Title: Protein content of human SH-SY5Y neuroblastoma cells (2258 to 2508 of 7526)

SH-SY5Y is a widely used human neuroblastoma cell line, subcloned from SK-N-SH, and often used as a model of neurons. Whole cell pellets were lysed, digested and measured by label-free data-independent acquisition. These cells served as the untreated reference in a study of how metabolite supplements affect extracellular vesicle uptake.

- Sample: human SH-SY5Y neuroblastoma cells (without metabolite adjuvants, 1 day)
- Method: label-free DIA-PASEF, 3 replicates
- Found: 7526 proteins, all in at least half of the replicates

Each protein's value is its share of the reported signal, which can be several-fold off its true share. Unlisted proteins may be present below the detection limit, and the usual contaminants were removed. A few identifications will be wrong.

Symbol,Accession,Amount (ppm)
C3,P01024,62
KIF1B,O60333,62
GALE,Q14376,62
TNRC18,O15417,62
SEPTIN6,Q14141,62
CREB1,P16220,61
PBK,Q96KB5,61
MYADM,Q96S97,61
DBR1,Q9UK59,61
RAD54L2,Q9Y4B4,61
LEMD2,Q8NC56,61
SPAG9,O60271,61
GALM,Q96C23,61
RNF40,O75150,61
SETMAR,Q53H47,61
NDUFA6,P56556,61
ZC3H4,Q9UPT8,61
ALDH5A1,P51649,61
SNIP1,Q8TAD8,61
ACTN2,P35609,61
RPL26L1,Q9UNX3,61
SURF6,O75683,61
SRRM1,Q8IYB3,61
SYNE2,Q8WXH0,61
DPF2,Q92785,61
CARM1,Q86X55,61
TWF1,Q12792,61
PPP1R8,Q12972,61
TRAPPC3,O43617,61
TMEM70,Q9BUB7,61
ARHGEF2,Q92974,61
MTA3,Q9BTC8,61
VPS26B,Q4G0F5,61
MACF1,Q9UPN3,61
GALNT1,Q10472,61
PDCD10,Q9BUL8,60
MRPS30,Q9NP92,60
SYMPK,Q92797,60
CPD,O75976,60
PPAN,Q9NQ55,60
SPIN1,Q9Y657,60
TBCC,Q15814,60
UBQLN2,Q9UHD9,60
MPHOSPH10,O00566,60
ABCB1,P08183,60
COMT,P21964,60
NXF1,Q9UBU9,60
GLIPR2,Q9H4G4,60
DERA,Q9Y315,60
EMC2,Q15006,60
RPP38,P78345,60
TERF2IP,Q9NYB0,60
MRPS24,Q96EL2,60
ARMC1,Q9NVT9,60
HTATSF1,O43719,60
TM7SF2,O76062,60
GM2A,P17900,60
LUC7L3,O95232,60
PRKRA,O75569,60
XPOT,O43592,60
RBM22,Q9NW64,60
PIK3C2A,O00443,60
HSPG2,P98160,60
CDC34,P49427,60
RPF1,Q9H9Y2,60
C8orf82,Q6P1X6,60
UTP6,Q9NYH9,60
OXA1L,Q15070,60
THOC5,Q13769,59
CPT2,P23786,59
ECPAS,Q5VYK3,59
SCPEP1,Q9HB40,59
DDX49,Q9Y6V7,59
ENDOG,Q14249,59
EXOSC1,Q9Y3B2,59
NFYC,Q13952,59
GEMIN5,Q8TEQ6,59
FMNL2,Q96PY5,59
HAX1,O00165,59
SRP19,P09132,59
UBE2H,P62256,59
OBI1,Q5W0B1,59
PRRC1,Q96M27,59
RBM6,P78332,59
LRRC40,Q9H9A6,59
LSS,P48449,59
ALDH16A1,Q8IZ83,59
TASOR,Q9UK61,59
TWF2,Q6IBS0,59
STRA6,Q9BX79,59
JAM3,Q9BX67,59
CERS6,Q6ZMG9,59
LARP1B,Q659C4,59
TOMM7,Q9P0U1,59
BABAM2,Q9NXR7,59
CSNK1A1,P48729,59
GNB4,Q9HAV0,59
GFRA2,O00451,59
NPTN,Q9Y639,58
UQCRH,P07919,58
SSBP2,P81877,58
ALG1,Q9BT22,58
MDN1,Q9NU22,58
POGLUT1,Q8NBL1,58
PSAP,P07602,58
NCS1,P62166,58
HDGFL2,Q7Z4V5,58
RNF214,Q8ND24,58
GTF3C3,Q9Y5Q9,58
ZC3HAV1L,Q96H79,58
PCID2,Q5JVF3,58
MRPL28,Q13084,58
GUK1,Q16774,58
ARHGAP17,Q68EM7,58
ERLIN1,O75477,58
POLR1D,P0DPB6,58
TKFC,Q3LXA3,58
SEC16A,O15027,58
ARL6IP4,Q66PJ3,58
PDLIM5,Q96HC4,58
TMEM65,Q6PI78,58
CPSF2,Q9P2I0,58
MFN1,Q8IWA4,58
FUNDC2,Q9BWH2,58
CDK2,P24941,57
PCCB,P05166,57
ATP5PF,P18859,57
SLC1A5,Q15758,57
REEP6,Q96HR9,57
PRMT7,Q9NVM4,57
WRNIP1,Q96S55,57
UBE2G2,P60604,57
PAF1,Q8N7H5,57
FAM136A,Q96C01,57
GPRIN1,Q7Z2K8,57
PIGK,Q92643,57
AARS2,Q5JTZ9,57
SPNS1,Q9H2V7,57
GIT1,Q9Y2X7,57
ZC3HC1,Q86WB0,57
ZFR,Q96KR1,57
RBM34,P42696,57
RRAGA,Q7L523,57
LAMTOR2,Q9Y2Q5,57
FN3KRP,Q9HA64,57
RANBP6,O60518,56
MRPL55,Q7Z7F7,56
NIT1,Q86X76,56
PHF23,Q9BUL5,56
DCAF13,Q9NV06,56
LPCAT1,Q8NF37,56
MRPL46,Q9H2W6,56
MRPS9,P82933,56
IDH3B,O43837,56
NEFH,P12036,56
AP3M1,Q9Y2T2,56
ERI3,O43414,56
CYRIA,Q9H0Q0,56
RPS27L,Q71UM5,56
TIMM17B,O60830,56
ACP2,P11117,56
CTSA,P10619,56
MVB12A,Q96EY5,56
NDRG3,Q9UGV2,56
HMG20A,Q9NP66,56
GIGYF2,Q6Y7W6,56
VASP,P50552,56
PWP1,Q13610,56
UTP15,Q8TED0,56
NAT14,Q8WUY8,56
CD151,P48509,56
VPS45,Q9NRW7,56
RAB5IF,Q9BUV8,56
SLC25A15,Q9Y619,56
HIKESHI,Q53FT3,56
ZNF24,P17028,56
GET4,Q7L5D6,56
CLPTM1,O96005,55
USP24,Q9UPU5,55
PCYOX1L,Q8NBM8,55
MEX3A,A1L020,55
THOC1,Q96FV9,55
NFKB2,Q00653,55
FLAD1,Q8NFF5,55
TJP2,Q9UDY2,55
AAK1,Q2M2I8,55
FCF1,Q9Y324,55
PALS2,Q9NZW5,55
PCYT2,Q99447,55
LCMT1,Q9UIC8,55
RIC8A,Q9NPQ8,55
ALDH3A2,P51648,55
ATP1B3,P54709,55
ZC3H15,Q8WU90,55
RPAP3,Q9H6T3,55
NUP62,P37198,55
UTP11,Q9Y3A2,55
TAPBP,O15533,55
NFIX,Q14938,55
H6PD,O95479,55
DNAJA3,Q96EY1,55
ARHGEF6,Q15052,55
CHLSN,Q9BRJ6,55
DCAF7,P61962,55
PAPOLA,P51003,55
SLC7A1,P30825,55
RAB33B,Q9H082,55
ZNF638,Q14966,55
HPF1,Q9NWY4,55
DNTTIP2,Q5QJE6,55
KIF21B,O75037,55
RAB3GAP2,Q9H2M9,55
TM9SF4,Q92544,55
RIOX1,Q9H6W3,55
PPHLN1,Q8NEY8,55
SEPTIN10,Q9P0V9,55
GRK3,P35626,54
CARS1,P49589,54
SRPK1,Q96SB4,54
PRKAR2A,P13861,54
DHX38,Q92620,54
CLPX,O76031,54
STK24,Q9Y6E0,54
MTARC2,Q969Z3,54
NUDT4,Q9NZJ9,54
NAGK,Q9UJ70,54
ACBD3,Q9H3P7,54
POLR2C,P19387,54
PBDC1,Q9BVG4,54
VPS11,Q9H270,54
TRIM25,Q14258,54
NLN,Q9BYT8,54
CMAS,Q8NFW8,54
MBNL3,Q9NUK0,54
HMGN3,Q15651,54
NCBP3,Q53F19,54
MT-CO1,P00395,54
MIX23,Q4VC31,54
AK4,P27144,54
IRF2BP2,Q7Z5L9,54
CBX8,Q9HC52,54
CGGBP1,Q9UFW8,54
GNL2,Q13823,54
CUL5,Q93034,54
TMEM201,Q5SNT2,53
CDC23,Q9UJX2,53
LZIC,Q8WZA0,53
TRMT1L,Q7Z2T5,53
LPCAT2,Q7L5N7,53
DUS3L,Q96G46,53
NOP9,Q86U38,53